Title: Caecal polar metabolites after acute restraint stress in conventional mouse (Mus musculus)

Adult male conventional C57BL/6J mice were restrained for 15 minutes in a ventilated tube and culled straight away. Their caecal contents were compared with those of unstressed mice, which had been moved to a fresh cage and transported the same way. Metabolites were measured by untargeted LC-MS, and this fraction covers early-eluting polar compounds.

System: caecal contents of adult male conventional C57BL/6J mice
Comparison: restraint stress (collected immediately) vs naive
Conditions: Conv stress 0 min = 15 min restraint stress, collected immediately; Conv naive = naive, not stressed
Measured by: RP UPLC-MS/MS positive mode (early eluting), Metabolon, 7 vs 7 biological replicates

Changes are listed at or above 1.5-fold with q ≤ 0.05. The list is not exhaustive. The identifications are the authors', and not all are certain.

Of 243 compounds tested, 1 was higher and 1 lower in “Conv stress 0 min” than in “Conv naive”.

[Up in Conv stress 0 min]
7-Methylguanine: 2×.

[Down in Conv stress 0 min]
Histidylalanine: 10×.

Very few compounds shift within this short window. The dipeptide histidylalanine drops steeply. A similar fall is seen in colonized germ-free mice culled right after restraint, which argues against a chance finding.